Mitochondrial import inner membrane translocase subunit Tim23 (timm23), Danio rerio [Q7T2P6]

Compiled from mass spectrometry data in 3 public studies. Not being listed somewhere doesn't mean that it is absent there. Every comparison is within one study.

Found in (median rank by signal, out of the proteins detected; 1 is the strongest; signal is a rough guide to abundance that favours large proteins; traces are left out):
embryo: rank 2500 of 7700 (1 study)
PAC2 cells: rank 2600 of 6400 (1 study)
larval trunk: rank 3300 of 5700 (1 study)

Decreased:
zebrafish PAC2 embryonic cell line cultured cells | day 28 (late stationary phase) vs day 4 (early exponential phase) | 1.7x (n=3)
zebrafish PAC2 embryonic cell line cultured cells | day 18 (early stationary phase) vs day 7 (mid-exponential phase) | 1.7x (n=3)